## Bacteroides thetaiotaomicron BT_4293 AAA-ATPase_like domain-containing protein

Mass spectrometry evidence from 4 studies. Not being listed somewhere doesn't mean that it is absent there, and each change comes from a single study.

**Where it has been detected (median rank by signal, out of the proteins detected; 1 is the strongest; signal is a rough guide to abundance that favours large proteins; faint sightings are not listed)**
  cultured cells | no. 870 of 2000 (3 studies, 450 to 1400)
  cultured cells (Bacteroides thetaiotaomicron with Agathobacter rectalis) | no. 1300 of 2000 (1 study)

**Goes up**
  Bacteroides thetaiotaomicron VPI-5482 cultures in minimal medium; egg-white protein vs glucose as sole carbon source: 4.6× (n=3)
  Bacteroides thetaiotaomicron VPI-5482 cultures in minimal medium; mucin vs glucose as sole carbon source: 4.3× (n=3)
  Bacteroides thetaiotaomicron VPI-5482 cultures in minimal medium; soy protein vs glucose as sole carbon source: 3.7× (n=3)
  Bacteroides thetaiotaomicron VPI-5482 cultures in minimal medium; egg-white protein vs yeast protein as sole carbon source: 2.3× (n=4)
  whole cells of Bacteroides thetaiotaomicron VPI-5482; BT1221 (G6PDH) deletion vs wild type: 2× (n=6)
  whole cells of Bacteroides thetaiotaomicron VPI-5482; rokA (glucokinase) deletion vs wild type: 1.8× (n=5)
  whole cells of Bacteroides thetaiotaomicron VPI-5482; rokA deletion in ppGpp0 background vs ppGpp0 alone: 1.6× (n=6)